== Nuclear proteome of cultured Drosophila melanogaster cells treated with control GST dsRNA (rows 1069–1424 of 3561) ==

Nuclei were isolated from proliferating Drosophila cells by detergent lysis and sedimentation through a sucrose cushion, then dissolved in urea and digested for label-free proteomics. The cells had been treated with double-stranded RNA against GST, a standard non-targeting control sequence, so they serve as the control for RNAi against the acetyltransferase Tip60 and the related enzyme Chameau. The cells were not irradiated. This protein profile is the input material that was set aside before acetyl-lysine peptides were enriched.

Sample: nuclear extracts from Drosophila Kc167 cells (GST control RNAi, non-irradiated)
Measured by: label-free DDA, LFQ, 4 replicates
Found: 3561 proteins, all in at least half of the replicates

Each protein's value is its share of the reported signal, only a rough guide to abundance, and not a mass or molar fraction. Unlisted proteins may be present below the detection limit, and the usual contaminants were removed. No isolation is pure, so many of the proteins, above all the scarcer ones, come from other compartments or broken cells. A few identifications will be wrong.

Gene name	Protein name	Abundance (%)	Found in
msk	D-Importin 7/RanBP7	0.014	4/4
PCID2	PCI domain-containing protein 2 homolog	0.014	4/4
XNP	Transcriptional regulator ATRX homolog	0.014	4/4
Kdm3	Lysine-specific demethylase 3	0.014	4/4
Mecr	Enoyl-[acyl-carrier-protein] reductase, mitochondrial	0.014	4/4
IntS9	Integrator complex subunit 9	0.014	4/4
kz	Probable ATP-dependent RNA helicase kurz	0.014	4/4
Cpsf100	Probable cleavage and polyadenylation specificity factor subunit 2	0.014	4/4
MED14	Mediator of RNA polymerase II transcription subunit 14	0.014	4/4
XRCC1	FI04011p	0.014	4/4
Septin1	Septin-1	0.014	4/4
U2af50	Splicing factor U2AF 50 kDa subunit	0.014	4/4
Dmel\CG13928	GH11843p	0.014	4/4
SdhB	Succinate dehydrogenase [ubiquinone] iron-sulfur subunit, mitochondrial	0.014	4/4
wds	Protein will die slowly	0.014	4/4
Klp3A	EG:BACR25B3.9 protein	0.014	4/4
Ggamma1	Guanine nucleotide-binding protein subunit gamma-1	0.013	4/4
Pgant7	N-acetylgalactosaminyltransferase 7	0.013	4/4
Mcm7	DNA replication licensing factor Mcm7	0.013	4/4
dHspB8	LD37169p	0.013	4/4
CG8414	Polynucleotide 5'-hydroxyl-kinase NOL9	0.013	4/4
CG2909	ADP-ribosylarginine hydrolase CG2909	0.013	4/4
Rbbp5	Retinoblastoma-binding protein 5 homolog	0.013	4/4
Tailor	Terminal uridylyltransferase Tailor	0.013	4/4
Dmel\CG4806	LD27920p	0.013	4/4
eIF2beta	Eukaryotic translation initiation factor 2 subunit 2	0.013	4/4
Dmel\CG6479	Uncharacterized protein, isoform C	0.013	4/4
Mpv17	Mitochondrial inner membrane protein Mpv17	0.013	4/4
xmas	Protein xmas	0.013	4/4
Capr	Caprin homolog	0.013	4/4
Tango4	Pleiotropic regulator 1	0.013	4/4
Echs1	Enoyl-CoA hydratase, short chain 1, isoform A	0.013	4/4
Sara	Zinc finger FYVE domain-containing protein	0.013	2/4
CstF64	Cleavage stimulation factor 64 kD subunit	0.013	4/4
Pmp70	Peroxisomal membrane protein 70 kDa, isoform C	0.013	4/4
pths	ATP-dependent RNA helicase DDX47	0.013	4/4
cindr	CIN85 and CD2AP related, isoform C	0.013	4/4
Dmel\CG1628	LD16544p	0.013	4/4
Got2	Aspartate aminotransferase	0.013	4/4
emb	Exportin-1	0.013	4/4
Ank	Ankyrin, isoform B	0.013	4/4
mt:Cyt-b	Cytochrome b	0.013	4/4
CG30474	FI04612p	0.013	4/4
Q8MMD2	Epidermal growth factor receptor pathway substrate clone 15, isoform B	0.013	4/4
Dmel\CG11180	Uncharacterized protein, isoform A	0.013	4/4
GstO3	Glutathione S transferase O3	0.013	4/4
tmod	FI18705p1	0.013	4/4
Dmel\CG7071	RE40914p	0.013	4/4
CG10057	LD36051p	0.013	4/4
Dmel\CG10494	phosphoribosylaminoimidazolesuccinocarboxamide synthase	0.013	3/4
krimp	Tudor domain-containing protein krimp	0.013	4/4
Dmel\CG5316	Aprataxin, isoform E	0.013	3/4
und	Methionine aminopeptidase 2	0.013	4/4
Dmel\CG10979	LD10772p	0.013	4/4
Tim8	Mitochondrial import inner membrane translocase subunit Tim8	0.013	4/4
ACC	Acetyl-CoA carboxylase, isoform A	0.013	4/4
CCT5	Chaperonin containing TCP1 subunit 5, isoform A	0.013	4/4
Dmel\CG5510	RE50040p	0.013	4/4
qkr54B	Quaking related 54B, isoform A	0.013	4/4
Arts	Artemis, isoform A	0.013	4/4
Bx42	Puff-specific protein Bx42	0.013	4/4
IntS1	Integrator complex subunit 1	0.013	4/4
BcDNA:SD08776	FI21255p1	0.013	4/4
Fis1	Mitochondrial fission 1 protein	0.013	4/4
Dmel\CG11970	BcDNA.LD23876	0.013	4/4
HipHop	HP1-HOAP-interacting protein	0.013	4/4
par-1	Non-specific serine/threonine protein kinase	0.013	4/4
Plp	Pericentrin-like protein, isoform P	0.013	4/4
defl	Integrator complex subunit 7	0.013	4/4
vlc	LD44824p	0.013	4/4
Atac3	Ada2a-containing complex component 3, isoform B	0.013	4/4
Ns2	Nucleolar GTP-binding protein 2	0.013	4/4
Dmel\CG3335	RRM domain-containing protein	0.013	4/4
Agpat3	1-Acylglycerol-3-phosphate O-acyltransferase 3, isoform E	0.012	4/4
Tmem70	Transmembrane protein 70 homolog, mitochondrial	0.012	4/4
RtcB	RNA-splicing ligase RtcB homolog	0.012	4/4
SREBP	LP12374p	0.012	4/4
l(2)34Fd	Nucleolar protein 10	0.012	4/4
Coq8	Coenzyme Q8	0.012	3/4
CLIP-190	Restin homolog	0.012	4/4
MetRS	Methionyl-tRNA synthetase	0.012	4/4
mre11	Double-strand break repair protein	0.012	4/4
Rb97D	Ribonucleoprotein RB97D	0.012	4/4
Prp3	Precursor RNA processing 3, isoform A	0.012	4/4
Dmel\CG1677	FI03239p	0.012	4/4
Idh3a	Probable isocitrate dehydrogenase [NAD] subunit alpha, mitochondrial	0.012	4/4
Dmel\CG7182	LD21269p	0.012	4/4
GstT3	Glutathione S transferase T3, isoform A	0.012	4/4
Atx2	Ataxin-2 homolog	0.012	4/4
ND-13A	NADH dehydrogenase [ubiquinone] iron-sulfur protein 6, mitochondrial	0.012	4/4
Mppa	Mitochondrial-processing peptidase subunit alpha	0.012	4/4
Calr	Calreticulin	0.012	4/4
Moca-cyp	Moca-cyp, isoform A	0.012	4/4
Rac2	Ras-related protein Rac2	0.012	4/4
CG7783	ER membrane protein complex subunit 10	0.012	4/4
pic	DNA damage-binding protein 1	0.012	4/4
OXA1L	BcDNA.GH02220	0.012	4/4
cg9346	U2 snRNP-associated SURP motif-containing protein	0.012	4/4
Dmel\CG14210	Coiled-coil domain-containing protein 86	0.012	4/4
Kdm2	JmjC domain-containing histone demethylation protein 1	0.012	4/4
Not1	Not1, isoform C	0.012	4/4
Ras64B	Ras-like protein 2	0.012	4/4
bys	Bystin	0.012	4/4
Dmel\CG11655	RH04535p	0.012	4/4
Nfs1	Cysteine desulfurase, mitochondrial	0.012	4/4
Nipsnap	Protein NipSnap	0.012	4/4
Fas1	Fasciclin-1	0.012	4/4
eIF3d1	Eukaryotic translation initiation factor 3 subunit D-1	0.012	4/4
alphaSnap	Alpha-soluble NSF attachment protein	0.012	4/4
qkr58E-2	Quaking related 58E-2, isoform A	0.012	4/4
cnn	Centrosomin	0.012	4/4
Dmel\CG7800	FI02011p	0.012	4/4
Adgf-A	Adenosine deaminase-related growth factor A	0.012	4/4
scramb2	Phospholipid scramblase	0.012	4/4
p190	LD40262p	0.012	4/4
CG8611	Probable ATP-dependent RNA helicase CG8611	0.012	4/4
MED27	Mediator of RNA polymerase II transcription subunit 27	0.012	4/4
PIG-T	Phosphatidylinositol glycan anchor biosynthesis class T	0.012	4/4
Galphao	G protein alpha o subunit	0.012	4/4
Tbc1d8-9	GH16847p	0.012	4/4
asp	Protein abnormal spindle	0.012	4/4
Pdcd4	Programmed cell death protein 4	0.012	4/4
Dbp80	DEAD-box helicase Dbp80	0.012	4/4
Rip11	Rab11 interacting protein, isoform D	0.012	4/4
NELF-B	Negative elongation factor B	0.012	4/4
Rpn8	26S proteasome non-ATPase regulatory subunit 7	0.012	4/4
Khc	Kinesin heavy chain	0.012	4/4
Polr1D	DNA-directed RNA polymerases I and III subunit RPAC2	0.012	4/4
bip2		0.012	4/4
velo	LD13895p	0.012	4/4
Nsun5	28S rRNA (cytosine-C(5))-methyltransferase	0.012	4/4
Dmel\CG6686	RE11167p	0.012	4/4
Prp40	LD24714p	0.012	4/4
CG9393	Metaxin-1 homolog	0.012	4/4
NP15.6	NADH dehydrogenase [ubiquinone] 1 beta subcomplex subunit 11, mitochondrial	0.012	4/4
Dmel\CG34132	Mitochondrial import inner membrane translocase subunit	0.012	4/4
CtsL1	Cathepsin L1	0.012	4/4
CG6316	LD47413p	0.012	4/4
Dmel\CG7523	Transmembrane protein 192	0.012	4/4
CCT7	T-complex protein 1 subunit eta	0.011	4/4
CkIalpha	Casein kinase I isoform alpha	0.011	4/4
Hlc	Helicase	0.011	4/4
ND-24	NADH dehydrogenase (Ubiquinone) 24 kDa subunit, isoform A	0.011	4/4
ThrRS	Threonyl-tRNA synthetase, isoform B	0.011	4/4
PIG-O	GPI ethanolamine phosphate transferase 3, catalytic subunit	0.011	4/4
Srp72	Signal recognition particle subunit SRP72	0.011	4/4
scaf6	LD21442p	0.011	4/4
IntS3	Integrator complex subunit 3	0.011	4/4
Past1	EH domain containing protein	0.011	4/4
Tom5	RH17559p	0.011	4/4
Ae2	Anion exchange protein	0.011	4/4
Tfb1	General transcription factor IIH subunit 1	0.011	4/4
Cyp6a23	Probable cytochrome P450 6a23	0.011	4/4
mTor	Serine/threonine-protein kinase mTor	0.011	4/4
Dmel\CG1671	LD47550p	0.011	4/4
mRpL37	Large ribosomal subunit protein mL37	0.011	4/4
BVR	TA01656p1	0.011	4/4
mus101	Mutagen-sensitive 101	0.011	4/4
Dmel\CG9839	LD40589p	0.011	4/4
cpb	F-actin-capping protein subunit beta	0.011	4/4
Inos	Inositol-3-phosphate synthase	0.011	4/4
BRWD3	BRWD3	0.011	4/4
Ankle2	Ankyrin repeat and LEM domain-containing protein 2 homolog	0.011	4/4
Txl	AT08565p	0.011	4/4
BEST:GH23590	RNA polymerase I subunit F	0.011	4/4
Fer2LCH	Ferritin light chain	0.011	4/4
Miro	Mitochondrial Rho GTPase	0.011	4/4
M1BP	LD30467p	0.011	4/4
ND-B14	NADH dehydrogenase (Ubiquinone) B14 subunit, isoform A	0.011	4/4
pelo	Protein pelota	0.011	4/4
anon-WO02059370.13	Carboxypeptidase	0.011	4/4
dSLC5A3	LD47995p	0.011	4/4
l(2)tid	DnaJ homolog l(2)tid, mitochondrial	0.011	4/4
U2af38	Splicing factor U2af 38 kDa subunit	0.011	4/4
CG3364	GH17623p	0.011	4/4
Sf3b6	Splicing factor 3B subunit 6	0.011	4/4
fand	Pre-mRNA-splicing factor syf1 homolog	0.011	4/4
Dmel\CG15019	GEO12024p1	0.011	4/4
Surf4	Surfeit locus protein 4 homolog	0.011	4/4
Sccpdh2	RH49330p	0.011	4/4
Dmel\CG17691	2-oxoisovalerate dehydrogenase subunit beta, mitochondrial	0.011	4/4
LKRSDH	Lysine ketoglutarate reductase/saccharopine dehydrogenase, isoform A	0.011	4/4
thoc5	THO complex subunit 5	0.011	4/4
mRpL3	Mitochondrial ribosomal protein L3	0.011	4/4
dco	Discs overgrown protein kinase	0.011	4/4
Ythdf	YTH domain-containing family protein	0.011	4/4
Ndae1	Anion exchange protein	0.011	3/4
Bsg	Basigin, isoform A	0.011	4/4
Myb	Myb protein	0.011	4/4
ttk	Protein tramtrack, beta isoform	0.011	4/4
Dmel\CG15160	FI24106p1	0.011	4/4
Usp14	Ubiquitin carboxyl-terminal hydrolase	0.011	4/4
GH07925p	Short/branched chain specific acyl-CoA dehydrogenase, mitochondrial	0.011	4/4
MTA1-like	Metastasis associated 1-like, isoform B	0.011	4/4
r	Multifunctional protein r	0.011	4/4
Dmel\CG7246	RE67794p	0.011	4/4
TrpRS-m	Tryptophan--tRNA ligase, mitochondrial	0.011	4/4
Dmel\CG6707	Phosphatidylinositol-4,5-bisphosphate 4-phosphatase	0.011	4/4
pie	Pineapple eye protein	0.011	4/4
gish	Gilgamesh, isoform B	0.01	4/4
Cdc16	Cell division cycle 16	0.01	3/4
Rrp7	LD29822p	0.01	4/4
Aatf	Protein Aatf	0.01	4/4
CG5532	Transmembrane protein 14 homolog	0.01	4/4
bocks	LEM domain-containing protein Bocksbeutel	0.01	4/4
AhcyL1	Adenosylhomocysteinase-like 1	0.01	4/4
PIG-S	Phosphatidylinositol glycan anchor biosynthesis class S	0.01	4/4
ECSIT	Evolutionarily conserved signaling intermediate in Toll pathway, mitochondrial	0.01	4/4
Hip1	Huntingtin interacting protein 1	0.01	3/4
ScsbetaA	Succinate--CoA ligase	0.01	4/4
Arpc4	Actin-related protein 2/3 complex subunit 4	0.01	4/4
Ip259	Ribosome biogenesis protein NSA2 homolog	0.01	4/4
DCTN2-p50	Dynactin subunit 2	0.01	4/4
Sf3a2	Splicing factor 3A subunit 2	0.01	4/4
Syp	Syncrip, isoform Q	0.01	4/4
tacc	Transforming acidic coiled-coil protein, isoform L	0.01	4/4
Arp2	Actin-related protein 2	0.01	4/4
eIF4E1	Eukaryotic translation initiation factor 4E1	0.01	4/4
Dhap-at	Dihydroxyacetone phosphate acyltransferase, isoform A	0.01	4/4
blanks	Blanks	0.01	4/4
cg4266	Insulator su(Hw) mRNA adaptor, isoform B	0.01	4/4
Mms19	MMS19 nucleotide excision repair protein	0.01	4/4
mRpS16	Small ribosomal subunit protein bS16m	0.01	4/4
Vha26	V-type proton ATPase subunit E	0.01	4/4
Tnpo	Transportin-1	0.01	4/4
ND-B14.5A	EG:152A3.7 protein	0.01	4/4
Vps45	Vacuolar protein sorting-associated protein 45	0.01	4/4
Exd2	Exonuclease 3'-5' domain-containing protein 2	0.01	4/4
HtrA2	Serine protease HTRA2, mitochondrial	0.01	4/4
Miga	Mitoguardin	0.01	4/4
swm	Zinc finger protein swm	0.01	4/4
MRG15	NuA4 complex subunit EAF3 homolog	0.01	4/4
Dmel\CG8149	LD31448p	0.01	4/4
oys	Lysophospholipid acyltransferase 6	0.01	4/4
PolE1	DNA polymerase epsilon catalytic subunit 1	0.01	3/4
nonA-l	Protein no-on-transient A	0.01	4/4
klar	Klarsicht, isoform A	0.01	4/4
Dmel\CG6178	Luciferin 4-monooxygenase	0.01	4/4
Bub3	Bub3, isoform A	0.01	4/4
Dmel\CG11961	FXNA-like protease	0.0099	4/4
cmb	Combover, isoform A	0.0099	4/4
Nup44A	Nucleoporin seh1	0.0099	4/4
NTPase	nucleoside diphosphate phosphatase	0.0099	4/4
Bin1	Histone deacetylase complex subunit SAP18	0.0099	4/4
Pcyt1	choline-phosphate cytidylyltransferase	0.0099	3/4
mt:ND5	NADH-ubiquinone oxidoreductase chain 5	0.0099	4/4
Cul4	Cullin 4, isoform A	0.0098	4/4
barr	Condensin complex subunit 2	0.0098	4/4
feo	Fascetto	0.0098	4/4
Grip84	Gamma-tubulin complex component 2 homolog	0.0098	4/4
CTCF	CTCF	0.0098	4/4
ND-B17.2	NADH dehydrogenase [ubiquinone] 1 alpha subcomplex subunit 12	0.0098	4/4
CkIIbeta	Casein kinase II subunit beta	0.0098	4/4
Dmel\CG15653	FI16623p1	0.0097	4/4
Vps13	Intermembrane lipid transfer protein Vps13	0.0097	4/4
dally	Division abnormally delayed protein	0.0097	4/4
AcCoAS	Acetyl-coenzyme A synthetase	0.0097	3/4
Shmt	Serine hydroxymethyltransferase	0.0097	4/4
eIF3b	Eukaryotic translation initiation factor 3 subunit B	0.0097	4/4
Dmel\CG31360	GEO09656p1	0.0096	4/4
CG4831	Uncharacterized protein, isoform E	0.0096	4/4
Orc5	Origin recognition complex subunit 5	0.0096	4/4
Eb1	Eb1, isoform A	0.0096	4/4
Dmel\CG7488	GTPase Era, mitochondrial	0.0096	4/4
Dmel\CG10139	GH05836p	0.0096	4/4
l(1)G0004	RNA-binding protein pno1	0.0095	4/4
cPges	Cytosolic Prostaglandin E synthase	0.0095	4/4
cora	Protein 4.1 homolog	0.0095	4/4
ETFB	Uncharacterized protein, isoform A	0.0095	4/4
Rad23	DNA repair protein Rad23	0.0095	4/4
Sry-delta	Serendipity locus protein delta	0.0095	4/4
Indy	Protein I'm not dead yet	0.0095	4/4
su(f)	Protein suppressor of forked	0.0095	4/4
EP(2)2054	Uncharacterized protein, isoform B	0.0095	4/4
Dmel\CG3436	U5 small nuclear ribonucleoprotein 40 kDa protein	0.0095	4/4
l(3)neo7	U6 snRNA-associated Sm-like protein LSm8	0.0095	4/4
Dmel\CG8531	LD27406p	0.0095	4/4
upSET	UpSET, isoform A	0.0095	4/4
Cyp9f2	Probable cytochrome P450 9f2	0.0094	4/4
Ssl1	General transcription factor IIH subunit	0.0094	4/4
Ythdc1	YTH domain-containing protein 1	0.0094	4/4
Cdk7	Cyclin-dependent kinase 7	0.0094	4/4
Nph	GEO09167p1	0.0094	4/4
Rpt1	26S proteasome regulatory complex subunit p48B	0.0094	4/4
Taf1	Transcription initiation factor TFIID subunit 1	0.0094	4/4
Lamp1	Lysosome-associated membrane glycoprotein 5	0.0094	4/4
B7YZL1	Uncharacterized protein, isoform O	0.0094	4/4
bbc	Bb in a boxcar, isoform B	0.0094	4/4
Rab35	LD21953p	0.0094	4/4
Rpn7	26S proteasome non-ATPase regulatory subunit 6	0.0094	4/4
Non2	LD45195p	0.0093	4/4
Pnn	Pinin, isoform A	0.0093	4/4
shep	Protein alan shepard	0.0093	4/4
Galphas	G protein alpha s subunit	0.0093	4/4
Plap	Phospholipase A2 activator protein, isoform A	0.0093	4/4
eIF3l	Eukaryotic translation initiation factor 3 subunit L	0.0093	4/4
Dmel\CG11127	GH12965p	0.0093	4/4
poe	Protein purity of essence	0.0093	4/4
mRpS9	Mitochondrial ribosomal protein S9	0.0093	4/4
ND-15	GH23780p	0.0093	4/4
jnj	Java no jive	0.0093	4/4
CtsF	Cathepsin F	0.0093	4/4
zf30C	LD23102p	0.0093	4/4
PI4KIIIalpha	Phosphatidylinositol 4-kinase III alpha, isoform C	0.0093	4/4
Dmel\CG8199	2-oxoisovalerate dehydrogenase subunit alpha	0.0093	4/4
CG31879	LD45607p	0.0093	4/4
eIF3h	Eukaryotic translation initiation factor 3 subunit H	0.0093	4/4
Dmel\CG16953	GH12359p	0.0092	3/4
Taf2	Transcription initiation factor TFIID subunit 2	0.0092	4/4
CG3527	Ribosomal RNA small subunit methyltransferase NEP1	0.0092	4/4
tapas	Tapas, isoform B	0.0092	4/4
GS		0.0092	4/4
Polr2L	DNA-directed RNA polymerases I, II, and III subunit RPABC5	0.0092	4/4
Slmap	Sarcolemmal membrane-associated protein	0.0092	4/4
Nle	Protein Notchless	0.0092	3/4
FLASH	FLICE-associated huge protein, isoform A	0.0091	4/4
mahj	Protein mahjong	0.0091	4/4
ATP6AP2	ATPase H(+)-transporting accessory protein 2	0.0091	4/4
mof	Histone acetyltransferase MOF	0.0091	4/4
anon-WO0172774.89	Uncharacterized protein, isoform A	0.0091	4/4
CG7194	Cyclic GMP-AMP synthase-like protein	0.0091	4/4
Prosalpha4	Proteasome subunit alpha type-7-1	0.0091	4/4
ath	ATP-dependent RNA helicase DHX33	0.0091	4/4
Arc42	Short-chain specific acyl-CoA dehydrogenase, mitochondrial	0.0091	4/4
Dmel\CG14442	SD08871p	0.0091	4/4
shv	DnaJ homolog shv	0.009	4/4
dmt	Protein dalmatian	0.009	4/4
Dmel\CG13367	EG:115C2.8 protein	0.009	4/4
Lnpk	Endoplasmic reticulum junction formation protein lunapark	0.009	4/4
abs	ATP-dependent RNA helicase abstrakt	0.009	4/4
ct	Homeobox protein cut	0.0089	4/4
cg5800	RNA helicase	0.0089	4/4
Set1	Histone-lysine N-methyltransferase SETD1	0.0089	4/4
IntS11	Integrator complex subunit 11	0.0089	4/4
Cenp-C	Centromeric protein-C, isoform A	0.0089	4/4
CG7137	Ribosomal RNA-processing protein 8	0.0089	4/4
Arpc1	Actin-related protein 2/3 complex subunit	0.0089	4/4
Taf5	Transcription initiation factor TFIID subunit 5	0.0089	4/4
Dph5	diphthine methyl ester synthase	0.0089	4/4
nrm	Nurim homolog	0.0089	4/4
d4	D4, isoform C	0.0089	4/4
eIF3i	Eukaryotic translation initiation factor 3 subunit I	0.0089	4/4
mt:ND1	NADH-ubiquinone oxidoreductase chain 1	0.0089	4/4
faf	Probable ubiquitin carboxyl-terminal hydrolase FAF	0.0088	4/4
Mcm2	DNA replication licensing factor Mcm2	0.0088	4/4
GCS2alpha	Glucosidase II subunit alpha	0.0088	4/4
Ugt317A1	RE07815p	0.0088	4/4
RpS19b	Small ribosomal subunit protein eS19B	0.0088	4/4
Plod	Procollagen-lysine,2-oxoglutarate 5-dioxygenase	0.0088	4/4
Dmel\CG12325	LD10780p	0.0088	4/4
pre-mod(mdg4)-V	Pre-mod(Mdg4)-V, isoform B	0.0087	4/4
Elp1	Elongator complex protein 1	0.0087	4/4
Esyt2	Extended synaptotagmin-like protein 2, isoform B	0.0087	4/4
CysRS	Cysteine--tRNA ligase, cytoplasmic	0.0087	3/4
Der-2	Derlin	0.0087	4/4
bon	Bonus, isoform D	0.0087	4/4